== mabA – 3-oxoacyl-[acyl-carrier-protein] reductase MabA, Mycolicibacterium smegmatis [P71534] ==

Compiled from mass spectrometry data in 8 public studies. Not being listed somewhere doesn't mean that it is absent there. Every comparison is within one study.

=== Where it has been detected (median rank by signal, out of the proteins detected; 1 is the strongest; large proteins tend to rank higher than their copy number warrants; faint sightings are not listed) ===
• cultured cells | #200 of 2800 (7 studies, 140 to 780)

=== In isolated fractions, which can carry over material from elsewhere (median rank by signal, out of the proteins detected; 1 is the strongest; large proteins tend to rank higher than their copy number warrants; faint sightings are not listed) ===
• cultured cells, soluble fraction | #180 of 1600 (1 study)
• cultured cells, ribosomes | #260 of 3100 (1 study)